AAA domain-containing protein (PA5028) in Pseudomonas aeruginosa

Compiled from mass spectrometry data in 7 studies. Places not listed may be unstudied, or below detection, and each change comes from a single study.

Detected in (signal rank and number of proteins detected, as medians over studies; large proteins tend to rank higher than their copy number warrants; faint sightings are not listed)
  cultured cells | no. 1100 of 2800 (7 studies, 540 to 2600)

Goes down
  oxaborole-resistant mutant 5 vs wild type — Pseudomonas aeruginosa cultured in LB medium to early stationary phase — 3-fold (n=4)
  oxaborole-resistant mutant 7 vs wild type — Pseudomonas aeruginosa cultured in LB medium to early stationary phase — 2.7-fold (n=4)
  oxaborole-resistant mutant 10 vs wild type — Pseudomonas aeruginosa cultured in LB medium to early stationary phase — 4.3-fold (n=4)
  oxaborole-resistant mutant 11 vs wild type — Pseudomonas aeruginosa cultured in LB medium to early stationary phase — 5-fold (n=4)